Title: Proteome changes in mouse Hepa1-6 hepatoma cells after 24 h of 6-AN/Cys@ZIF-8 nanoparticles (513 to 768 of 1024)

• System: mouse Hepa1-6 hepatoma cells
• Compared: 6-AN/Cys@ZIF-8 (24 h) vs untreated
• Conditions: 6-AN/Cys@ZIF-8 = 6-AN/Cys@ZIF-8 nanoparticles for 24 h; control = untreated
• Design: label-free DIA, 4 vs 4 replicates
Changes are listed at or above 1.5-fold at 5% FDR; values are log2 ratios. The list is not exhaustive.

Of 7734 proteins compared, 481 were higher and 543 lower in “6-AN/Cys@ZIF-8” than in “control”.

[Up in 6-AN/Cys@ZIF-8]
• Cyclin-D1-binding protein 1 (Ccndbp1) [Q3TVC7]; +0.9, 4/4 agree
• Protein MCM10 homolog (Mcm10) [Q0VBD2]; +0.9, 4/4 agree
• Endoplasmic reticulum chaperone BiP (Hspa5) [P20029]; +0.9, 4/4 agree
• Microtubule nucleation factor SSNA1 (Ssna1) [Q9JJ94]; +0.9, 4/4 agree
• F-box only protein 33 (Fbxo33) [Q8VE08]; +0.9, 4/4 agree
• Glutathione S-transferase A3 (Gsta3) [P30115]; +0.9, 4/4 agree
• Transmembrane channel-like protein 8 (Tmc8) [Q7TN58]; +0.9, 4/4 agree
• Dual specificity protein phosphatase 14 (Dusp14) [Q9JLY7]; +0.9, 4/4 agree
• Carboxypeptidase Q (Cpq) [Q9WVJ3]; +0.9, 3/3 agree
• Galectin-8 (Lgals8) [Q9JL15]; +0.9, 4/4 agree
• Reticulophagy regulator 1 (Retreg1) [Q8VE91]; +0.9, 4/4 agree
• Plastin-2 (Lcp1) [Q61233]; +0.9, 4/4 agree
• PALM2-AKAP2 fusion protein (Pakap) [O54931]; +0.9, 4/4 agree
• Homer protein homolog 3 (Homer3) [Q99JP6]; +0.8, 4/4 agree
• E3 ubiquitin-protein ligase PPP1R11 (Ppp1r11) [Q8K1L5]; +0.8, 4/4 agree
• Protein tyrosine phosphatase type IVA 1 (Ptp4a1) [Q63739]; +0.8, 4/4 agree
• Acetylcholine receptor subunit beta (Chrnb1) [P09690]; +0.8, 4/4 agree
• Protein IMPACT (Impact) [O55091]; +0.8, 4/4 agree
• E3 ubiquitin-protein ligase RNF149 (Rnf149) [Q3U2C5]; +0.8, 4/4 agree
• Junctional adhesion molecule A (F11r) [O88792]; +0.8, 4/4 agree
• NADPH-dependent 3-demethoxyubiquinone 3-hydroxylase, mitochondrial (Coq7) [P97478]; +0.8, 4/4 agree
• Neutral amino acid transporter A (Slc1a4) [O35874]; +0.8, 4/4 agree
• Actin-related protein 2/3 complex subunit 1A (Arpc1a) [Q9R0Q6]; +0.8, 4/4 agree
• Neuropilin-1 (Nrp1) [P97333]; +0.8, 4/4 agree
• Kunitz-type protease inhibitor 2 (Spint2) [Q9WU03]; +0.8, 4/4 agree
• Sphingolipid delta(4)-desaturase DES1 (Degs1) [O09005]; +0.8, 4/4 agree
• Tissue factor (F3) [P20352]; +0.8, 4/4 agree
• Deoxyribonuclease-2-alpha (Dnase2) [P56542]; +0.8, 4/4 agree
• MORF4 family-associated protein 1 (Mrfap1) [Q9CQL7]; +0.8, 4/4 agree
• Gamma-aminobutyric acid receptor-associated protein-like 2 (Gabarapl2) [P60521]; +0.8, 4/4 agree
• Dipeptidyl peptidase 2 (Dpp7) [Q9ET22]; +0.8, 4/4 agree
• Beta-2-microglobulin (B2m) [P01887]; +0.8, 4/4 agree
• Cytoskeleton-associated protein 2-like (Ckap2l) [Q7TS74]; +0.8, 4/4 agree
• Sodium-dependent phosphate transporter 1 (Slc20a1) [Q61609]; +0.8, 4/4 agree
• Dual specificity protein phosphatase 4 (Dusp4) [Q8BFV3]; +0.8, 4/4 agree
• Tripeptidyl-peptidase 1 (Tpp1) [O89023]; +0.8, 4/4 agree
• Eukaryotic translation initiation factor 1 (Eif1) [P48024]; +0.8, 4/4 agree
• OTU domain-containing protein 5 (Otud5) [Q3U2S4]; +0.8, 4/4 agree
• Lysosomal protective protein (Ctsa) [P16675]; +0.8, 4/4 agree
• Glutathione S-transferase Mu 1 (Gstm1) [P10649]; +0.8, 4/4 agree
• 5'-3' exonuclease PLD3 (Pld3) [O35405]; +0.8, 4/4 agree
• NEDD4 family-interacting protein 2 (Ndfip2) [Q91ZP6]; +0.8, 4/4 agree
• Inhibitor of growth protein 4 (Ing4) [Q8C0D7]; +0.8, 4/4 agree
• Carbonyl reductase [NADPH] 3 (Cbr3) [Q8K354]; +0.8, 4/4 agree
• Sentrin-specific protease 2 (Senp2) [Q91ZX6]; +0.8, 4/4 agree
• Suppressor of cytokine signaling 3 (Socs3) [O35718]; +0.8, 4/4 agree
• Interleukin-17 receptor A (Il17ra) [Q60943]; +0.8, 4/4 agree
• Superoxide dismutase [Cu-Zn] (Sod1) [P08228]; +0.8, 4/4 agree
• S-formylglutathione hydrolase (Esd) [Q9R0P3]; +0.8, 4/4 agree
• Polyprenol dehydrogenase (Dhrsx) [Q8VBZ0]; +0.8, 4/4 agree
• Cyclic AMP-responsive element-binding protein 3-like protein 2 (Creb3l2) [Q8BH52]; +0.8, 3/3 agree
• Protein O-linked-mannose beta-1,4-N-acetylglucosaminyltransferase 2 (Pomgnt2) [Q8BW41]; +0.8, 4/4 agree
• Neuropilin-2 (Nrp2) [O35375]; +0.8, 4/4 agree
• Microprocessor complex subunit DGCR8 (Dgcr8) [Q9EQM6]; +0.8, 4/4 agree
• Solute carrier family 2, facilitated glucose transporter member 1 (Slc2a1) [P17809]; +0.8, 4/4 agree
• Protein BUD31 homolog (Bud31) [Q6PGH1]; +0.8, 4/4 agree
• Protein BTG1 (Btg1) [P62325]; +0.8, 4/4 agree
• MLV-related proviral Env polyprotein (P10404); +0.8, 4/4 agree
• Forkhead box protein O1 (Foxo1) [Q9R1E0]; +0.8, 4/4 agree
• Ubiquitin carboxyl-terminal hydrolase 33 (Usp33) [Q8R5K2]; +0.8, 4/4 agree
• E3 ubiquitin-protein ligase DTX4 (Dtx4) [Q6PDK8]; +0.8, 4/4 agree
• LisH domain-containing protein ARMC9 (Armc9) [Q9D2I5]; +0.8, 4/4 agree
• Cell cycle progression protein 1 (Ccpg1) [Q640L3]; +0.8, 4/4 agree
• Prolyl 4-hydroxylase subunit alpha-2 (P4ha2) [Q60716]; +0.8, 4/4 agree
• IgG receptor FcRn large subunit p51 (Fcgrt) [Q61559]; +0.8, 4/4 agree
• Procollagen C-endopeptidase enhancer 1 (Pcolce) [Q61398]; +0.8, 4/4 agree
• Pleckstrin homology domain-containing family M member 3 (Plekhm3) [Q8BM47]; +0.8, 4/4 agree
• ORM1-like protein 3 (Ormdl3) [Q9CPZ6]; +0.8, 4/4 agree
• Nuclear receptor subfamily 1 group D member 1 (Nr1d1) [Q3UV55]; +0.8, 4/4 agree
• Regucalcin (Rgn) [Q64374]; +0.8, 4/4 agree
• Zinc finger CCHC domain-containing protein 2 (Zcchc2) [Q69ZB8]; +0.8, 4/4 agree
• Probable RNA-binding protein 18 (Rbm18) [Q9CR83]; +0.7, 3/3 agree
• Homer protein homolog 1 (Homer1) [Q9Z2Y3]; +0.7, 4/4 agree
• Huntingtin-interacting protein 1-related protein (Hip1r) [Q9JKY5]; +0.7, 4/4 agree
• Pre-B-cell leukemia transcription factor-interacting protein 1 (Pbxip1) [Q3TVI8]; +0.7, 4/4 agree
• Metal cation symporter ZIP8 (Slc39a8) [Q91W10]; +0.7, 4/4 agree
• Myb/SANT-like DNA-binding domain-containing protein 4 (Msantd4) [Q91YU3]; +0.7, 4/4 agree
• Low-density lipoprotein receptor (Ldlr) [P35951]; +0.7, 4/4 agree
• Prostaglandin reductase-3 (Ptgr3) [Q8BGC4]; +0.7, 4/4 agree
• Protein AF1q (Mllt11) [P97783]; +0.7, 4/4 agree
• Tubulin epsilon and delta complex protein 1 (Tedc1) [Q3UK37]; +0.7, 4/4 agree
• Zinc finger protein with KRAB and SCAN domains 1 (Zkscan1) [Q8BGS3]; +0.7, 4/4 agree
• Phosphatidylglycerophosphatase and protein-tyrosine phosphatase 1 (Ptpmt1) [Q66GT5]; +0.7, 4/4 agree
• Leucine-rich repeats and immunoglobulin-like domains protein 1 (Lrig1) [P70193]; +0.7, 4/4 agree
• Protein C-ets-2 (Ets2) [P15037]; +0.7, 4/4 agree
• V-type proton ATPase subunit H (Atp6v1h) [Q8BVE3]; +0.7, 4/4 agree
• BolA-like protein 1 (Bola1) [Q9D8S9]; +0.7, 4/4 agree
• Alpha-galactosidase A (Gla) [P51569]; +0.7, 4/4 agree
• Nuclear distribution protein nudE-like 1 (Ndel1) [Q9ERR1]; +0.7, 4/4 agree
• Peroxisomal biogenesis factor 39 (Pex39) [Q9D727]; +0.7, 4/4 agree
• Melanoma-associated antigen D1 (Maged1) [Q9QYH6]; +0.7, 4/4 agree
• Baculoviral IAP repeat-containing protein 5 (Birc5) [O70201]; +0.7, 4/4 agree
• Sphingosine-1-phosphate lyase 1 (Sgpl1) [Q8R0X7]; +0.7, 4/4 agree
• Discoidin, CUB and LCCL domain-containing protein 1 (Dcbld1) [Q9D4J3]; +0.7, 4/4 agree
• Aurora kinase A (Aurka) [P97477]; +0.7, 4/4 agree
• Integrin alpha-5 (Itga5) [P11688]; +0.7, 4/4 agree
• Saccharopine dehydrogenase-like oxidoreductase (Sccpdh) [Q8R127]; +0.7, 4/4 agree
• Prenylated Rab acceptor protein 1 (Rabac1) [Q9Z0S9]; +0.7, 4/4 agree
• Tubulointerstitial nephritis antigen-like (Tinagl1) [Q99JR5]; +0.7, 4/4 agree
• Cytoplasmic polyadenylation element-binding protein 4 (Cpeb4) [Q7TN98]; +0.7, 4/4 agree
• Secretory carrier-associated membrane protein 2 (Scamp2) [Q9ERN0]; +0.7, 4/4 agree
• Phosphoserine phosphatase (Psph) [Q99LS3]; +0.7, 4/4 agree
• Serpin B8 (Serpinb8) [O08800]; +0.7, 4/4 agree
• Stromal cell-derived factor 2-like protein 1 (Sdf2l1) [Q9ESP1]; +0.7, 4/4 agree
• Glucosamine-6-phosphate deaminase 1 (Gnpda1) [O88958]; +0.7, 4/4 agree
• Phosphomannomutase 1 (Pmm1) [O35621]; +0.7, 4/4 agree
• Tumor necrosis factor receptor superfamily member 19 (Tnfrsf19) [Q9JLL3]; +0.7, 4/4 agree
• Lysine-specific demethylase 6B (Kdm6b) [Q5NCY0]; +0.7, 4/4 agree
• Apolipoprotein B receptor (Apobr) [Q8VBT6]; +0.7, 4/4 agree
• Arylsulfatase A (Arsa) [P50428]; +0.7, 4/4 agree
• Tubulin polymerization-promoting protein family member 3 (Tppp3) [Q9CRB6]; +0.7, 4/4 agree
• Homeobox protein Rhox5 (Rhox5) [P52651]; +0.7, 4/4 agree
• Glycosylated lysosomal membrane protein (Glmp) [Q9JHJ3]; +0.7, 4/4 agree
• Zinc finger and SCAN domain-containing protein 26 (Zscan26) [Q5RJ54]; +0.7, 4/4 agree
• Phospholipase A1 member A (Pla1a) [Q8VI78]; +0.7, 4/4 agree
• DnaJ homolog subfamily A member 1 (Dnaja1) [P63037]; +0.7, 4/4 agree
• Protein Churchill (Churc1) [Q6DG52]; +0.7, 4/4 agree
• Interleukin-6 receptor subunit beta (Il6st) [Q00560]; +0.7, 4/4 agree
• G1/S-specific cyclin-E2 (Ccne2) [Q9Z238]; +0.7, 4/4 agree
• Glutamate--cysteine ligase catalytic subunit (Gclc) [P97494]; +0.7, 4/4 agree
• Protein HTATIP2 (Htatip2) [Q9Z2G9]; +0.7, 4/4 agree
• Kinetochore protein NDC80 homolog (Ndc80) [Q9D0F1]; +0.7, 4/4 agree
• Structure-specific endonuclease subunit EME2 (Eme2) [Q56A04]; +0.7, 4/4 agree
• Leucine-rich repeat-containing G-protein coupled receptor 5 (Lgr5) [Q9Z1P4]; +0.7, 4/4 agree
• PITH domain-containing protein 1 (Pithd1) [Q8BWR2]; +0.7, 4/4 agree
• Ubiquitin/ISG15-conjugating enzyme E2 L6 (Ube2l6) [Q9QZU9]; +0.7, 4/4 agree
• Ubiquitin-conjugating enzyme E2 B (Ube2b) [P63147]; +0.7, 4/4 agree

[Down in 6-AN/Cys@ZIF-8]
• Lymphocyte antigen 75 (Ly75) [Q60767]; -0.8, 4/4 agree
• cGMP-dependent 3',5'-cyclic phosphodiesterase (Pde2a) [Q922S4]; -0.8, 4/4 agree
• Protein ECT2 (Ect2) [Q07139]; -0.8, 4/4 agree
• WD repeat-containing protein 74 (Wdr74) [Q8VCG3]; -0.8, 4/4 agree
• Cotranscriptional regulator ARB2A (Arb2a) [Q3TNH5]; -0.8, 4/4 agree
• WD repeat-containing protein 47 (Wdr47) [Q8CGF6]; -0.8, 4/4 agree
• Integrator complex subunit 3 (Ints3) [Q7TPD0]; -0.8, 4/4 agree
• A-kinase anchor protein 12 (Akap12) [Q9WTQ5]; -0.8, 4/4 agree
• Target of EGR1 protein 1 (Toe1) [Q9D2E2]; -0.8, 4/4 agree
• Tensin-3 (Tns3) [Q5SSZ5]; -0.8, 4/4 agree
• Ras GTPase-activating protein 3 (Rasa3) [Q60790]; -0.8, 4/4 agree
• General transcription factor 3C polypeptide 2 (Gtf3c2) [Q8BL74]; -0.8, 4/4 agree
• TraB domain-containing protein (Trabd) [Q99JY4]; -0.8, 4/4 agree
• Repressor of RNA polymerase III transcription MAF1 homolog (Maf1) [Q9D0U6]; -0.8, 4/4 agree
• Histone-lysine N-methyltransferase EHMT2 (Ehmt2) [Q9Z148]; -0.8, 4/4 agree
• Alpha-1-syntrophin (Snta1) [Q61234]; -0.8, 4/4 agree
• 28S rRNA (cytosine-C(5))-methyltransferase (Nsun5) [Q8K4F6]; -0.8, 4/4 agree
• Pre-B-cell leukemia transcription factor 1 (Pbx1) [P41778]; -0.8, 4/4 agree
• HEAT repeat-containing protein 5B (Heatr5b) [Q8C547]; -0.8, 4/4 agree
• G1/S-specific cyclin-D1 (Ccnd1) [P25322]; -0.8, 4/4 agree
• F-box/LRR-repeat protein 19 (Fbxl19) [Q6PB97]; -0.8, 4/4 agree
• Telomerase protein component 1 (Tep1) [P97499]; -0.8, 4/4 agree
• E3 ubiquitin-protein ligase UBR1 (Ubr1) [O70481]; -0.8, 4/4 agree
• Rho guanine nucleotide exchange factor 3 (Arhgef3) [Q91X46]; -0.8, 3/3 agree
• DNA replication ATP-dependent helicase/nuclease DNA2 (Dna2) [Q6ZQJ5]; -0.8, 4/4 agree
• Nostrin (Nostrin) [Q6WKZ7]; -0.8, 4/4 agree
• Regulator of microtubule dynamics protein 2 (Rmdn2) [Q8BSE0]; -0.8, 4/4 agree
• Nuclear receptor corepressor 2 (Ncor2) [Q9WU42]; -0.8, 4/4 agree
• Serine/threonine-protein kinase haspin (Haspin) [Q9Z0R0]; -0.8, 4/4 agree
• General transcription factor 3C polypeptide 4 (Gtf3c4) [Q8BMQ2]; -0.8, 4/4 agree
• Signal transducer and activator of transcription 1 (Stat1) [P42225]; -0.8, 4/4 agree
• Protein cereblon (Crbn) [Q8C7D2]; -0.8, 4/4 agree
• F-box/LRR-repeat protein 20 (Fbxl20) [Q9CZV8]; -0.8, 4/4 agree
• Nuclear receptor-interacting protein 1 (Nrip1) [Q8CBD1]; -0.8, 4/4 agree
• Protein mono-ADP-ribosyltransferase PARP9 (Parp9) [Q8CAS9]; -0.8, 4/4 agree
• Serine/threonine-protein phosphatase 6 regulatory ankyrin repeat subunit B (Ankrd44) [B2RXR6]; -0.8, 4/4 agree
• Solute carrier organic anion transporter family member 1A5 (Slco1a5) [Q91YY5]; -0.8, 4/4 agree
• Endonuclease 8-like 3 (Neil3) [Q8K203]; -0.8, 3/3 agree
• Methanethiol oxidase (Selenbp1) [P17563]; -0.8, 4/4 agree
• 3'-5' exoribonuclease HELZ2 (Helz2) [E9QAM5]; -0.8, 4/4 agree
• Tyrosine-protein phosphatase non-receptor type 2 (Ptpn2) [Q06180]; -0.8, 4/4 agree
• Roundabout homolog 1 (Robo1) [O89026]; -0.8, 4/4 agree
• DNA topoisomerase 2-binding protein 1 (Topbp1) [Q6ZQF0]; -0.8, 4/4 agree
• E3 ubiquitin-protein ligase RNF169 (Rnf169) [E9Q7F2]; -0.8, 4/4 agree
• Lysine-specific demethylase 5C (Kdm5c) [P41230]; -0.8, 4/4 agree
• Alpha/beta hydrolase domain-containing protein 17B (Abhd17b) [Q7M759]; -0.8, 4/4 agree
• E3 ubiquitin-protein ligase RNF213 (Rnf213) [E9Q555]; -0.8, 4/4 agree
• Hepatocyte nuclear factor 1-alpha (Hnf1a) [P22361]; -0.8, 4/4 agree
• Sentrin-specific protease 6 (Senp6) [Q6P7W0]; -0.8, 4/4 agree
• Phosphoinositide 3-kinase adapter protein 1 (Pik3ap1) [Q9EQ32]; -0.8, 4/4 agree
• Coiled-coil domain-containing protein 50 (Ccdc50) [Q810U5]; -0.8, 4/4 agree
• All-trans-retinol 13,14-reductase (Retsat) [Q64FW2]; -0.8, 4/4 agree
• Ribonuclease T2-A (Rnaset2a/Rnaset2b) [C0HKG5]; -0.8, 4/4 agree
• Ankyrin repeat domain-containing protein 1 (Ankrd1) [Q9CR42]; -0.8, 4/4 agree
• Transcription factor EB (Tfeb) [Q9R210]; -0.8, 4/4 agree
• 85/88 kDa calcium-independent phospholipase A2 (Pla2g6) [P97819]; -0.8, 4/4 agree
• Desmoplakin (Dsp) [E9Q557]; -0.8, 4/4 agree
• Tuftelin (Tuft1) [O08970]; -0.8, 4/4 agree
• Suppressor of cytokine signaling 6 (Socs6) [Q9JLY0]; -0.8, 4/4 agree
• Kelch-like protein 42 (Klhl42) [Q8BFQ9]; -0.8, 4/4 agree
• Exportin-T (Xpot) [Q9CRT8]; -0.8, 4/4 agree
• Peptidyl-prolyl cis-trans isomerase-like 3 (Ppil3) [Q9D6L8]; -0.8, 4/4 agree
• Mitofusin-1 (Mfn1) [Q811U4]; -0.8, 4/4 agree
• Anaphase-promoting complex subunit 1 (Anapc1) [P53995]; -0.8, 4/4 agree
• Protein FAM118A (Fam118a) [Q91YN1]; -0.8, 4/4 agree
• Glutamine and serine-rich protein 1 (Qser1) [A0A338P6K9]; -0.8, 4/4 agree
• TP53-binding protein 1 (Tp53bp1) [P70399]; -0.8, 4/4 agree
• Selenoprotein H (Selenoh) [Q3UQA7]; -0.8, 4/4 agree
• Ephrin-B1 (Efnb1) [P52795]; -0.8, 4/4 agree
• Kelch-like protein 22 (Klhl22) [Q99JN2]; -0.8, 4/4 agree
• Fidgetin-like protein 1 (Fignl1) [Q8BPY9]; -0.8, 4/4 agree
• Tetratricopeptide repeat protein 27 (Ttc27) [Q8CD92]; -0.8, 4/4 agree
• tRNA wybutosine-synthesizing protein 4 (Lcmt2) [Q8BYR1]; -0.8, 4/4 agree
• Glycerophosphocholine phosphodiesterase GPCPD1 (Gpcpd1) [Q8C0L9]; -0.8, 4/4 agree
• Microtubule-associated serine/threonine-protein kinase 2 (Mast2) [Q60592]; -0.8, 4/4 agree
• Protein lin-9 homolog (Lin9) [Q8C735]; -0.8, 4/4 agree
• KICSTOR complex protein kaptin (Kptn) [Q8VCX6]; -0.8, 4/4 agree
• SUMO-interacting motif-containing protein 1 (Simc1) [E9Q6E9]; -0.8, 4/4 agree
• Interferon regulatory factor 6 (Irf6) [P97431]; -0.8, 4/4 agree
• Protein misato homolog 1 (Msto1) [Q2YDW2]; -0.8, 4/4 agree
• Signal transducer and transcription activator 6 (Stat6) [P52633]; -0.8, 4/4 agree
• Probable fibrosin-1 (Fbrs) [Q8R089]; -0.8, 4/4 agree
• DALR anticodon-binding domain-containing protein 3 (Dalrd3) [Q6PJN8]; -0.8, 4/4 agree
• Influenza virus NS1A-binding protein homolog (Ivns1abp) [Q920Q8]; -0.8, 4/4 agree
• Serine/threonine-protein kinase Nek8 (Nek8) [Q91ZR4]; -0.7, 3/3 agree
• F-BAR and double SH3 domains protein 2 (Fchsd2) [Q3USJ8]; -0.7, 4/4 agree
• (Lyso)-N-acylphosphatidylethanolamine lipase (Abhd4) [Q8VD66]; -0.7, 4/4 agree
• Cell division cycle protein 16 homolog (Cdc16) [Q8R349]; -0.7, 4/4 agree
• Actin-related protein 5 (Actr5) [Q80US4]; -0.7, 4/4 agree
• Type II inositol 3,4-bisphosphate 4-phosphatase (Inpp4b) [Q6P1Y8]; -0.7, 4/4 agree
• Pleckstrin-2 (Plek2) [Q9WV52]; -0.7, 4/4 agree
• Serine/threonine-protein kinase TBK1 (Tbk1) [Q9WUN2]; -0.7, 4/4 agree
• WD repeat-containing protein 91 (Wdr91) [Q7TMQ7]; -0.7, 4/4 agree
• S-adenosyl-L-methionine-dependent tRNA 4-demethylwyosine synthase TYW1 (Tyw1) [Q8BJM7]; -0.7, 4/4 agree
• F-box only protein 3 (Fbxo3) [Q9DC63]; -0.7, 4/4 agree
• Thiamine pyrophosphokinase 1 (Tpk1) [Q9R0M5]; -0.7, 2/2 agree
• Mitogen-activated protein kinase kinase kinase 5 (Map3k5) [O35099]; -0.7, 4/4 agree
• Activating signal cointegrator 1 complex subunit 3 (Ascc3) [E9PZJ8]; -0.7, 4/4 agree
• Cell division cycle protein 23 homolog (Cdc23) [Q8BGZ4]; -0.7, 4/4 agree
• E3 ubiquitin-protein ligase Praja-1 (Pja1) [O55176]; -0.7, 4/4 agree
• Cytosolic iron-sulfur assembly component 2B (Ciao2b) [Q9D187]; -0.7, 4/4 agree
• Anaphase-promoting complex subunit CDC26 (Cdc26) [Q99JP4]; -0.7, 4/4 agree
• Uncharacterized protein C1orf198 homolog (Q8C3W1); -0.7, 4/4 agree
• Dystrophia myotonica WD repeat-containing protein (Dmwd) [Q08274]; -0.7, 4/4 agree
• Serine/threonine-protein kinase Chk2 (Chek2) [Q9Z265]; -0.7, 4/4 agree
• Insulin receptor substrate 1 (Irs1) [P35569]; -0.7, 4/4 agree
• Methionine aminopeptidase 2 (Metap2) [O08663]; -0.7, 4/4 agree
• E3 ubiquitin-protein ligase TRIM68 (Trim68) [Q8K243]; -0.7, 4/4 agree
• Specifically androgen-regulated gene protein (Sarg) [Q8BI29]; -0.7, 4/4 agree
• Chromatin assembly factor 1 subunit A (Chaf1a) [Q9QWF0]; -0.7, 4/4 agree
• Glucocorticoid receptor (Nr3c1) [P06537]; -0.7, 4/4 agree
• E3 ubiquitin-protein ligase TRIM32 (Trim32) [Q8CH72]; -0.7, 4/4 agree
• Endoplasmic reticulum aminopeptidase 1 (Erap1) [Q9EQH2]; -0.7, 4/4 agree
• Disks large homolog 4 (Dlg4) [Q62108]; -0.7, 4/4 agree
• Zinc finger and BTB domain-containing protein 45 (Zbtb45) [Q52KG4]; -0.7, 4/4 agree
• Protein HGH1 homolog (Hgh1) [Q8C3I8]; -0.7, 4/4 agree
• TGF-beta-activated kinase 1 and MAP3K7-binding protein 2 (Tab2) [Q99K90]; -0.7, 4/4 agree
• Low molecular weight phosphotyrosine protein phosphatase (Acp1) [Q9D358]; -0.7, 4/4 agree
• F-box only protein 22 (Fbxo22) [Q78JE5]; -0.7, 4/4 agree
• Serine/threonine-protein kinase VRK2 (Vrk2) [Q8BN21]; -0.7, 4/4 agree
• Protein NDRG3 (Ndrg3) [Q9QYF9]; -0.7, 4/4 agree
• Enhancer of mRNA-decapping protein 4 (Edc4) [Q3UJB9]; -0.7, 4/4 agree
• Nucleolar protein 4-like (Nol4l) [Q6DIB4]; -0.7, 4/4 agree
• Serine/threonine-protein kinase/endoribonuclease IRE1 (Ern1) [Q9EQY0]; -0.7, 4/4 agree
• Phosphatidylinositide phosphatase SAC2 (Inpp5f) [Q8CDA1]; -0.7, 4/4 agree
• N-acylneuraminate-9-phosphatase (Nanp) [Q9CPT3]; -0.7, 4/4 agree
• Arf-GAP with Rho-GAP domain, ANK repeat and PH domain-containing protein 3 (Arap3) [Q8R5G7]; -0.7, 4/4 agree
• Short transient receptor potential channel 4-associated protein (Trpc4ap) [Q9JLV2]; -0.7, 4/4 agree
• Centriole and centriolar satellite protein OFD1 (Ofd1) [Q80Z25]; -0.7, 4/4 agree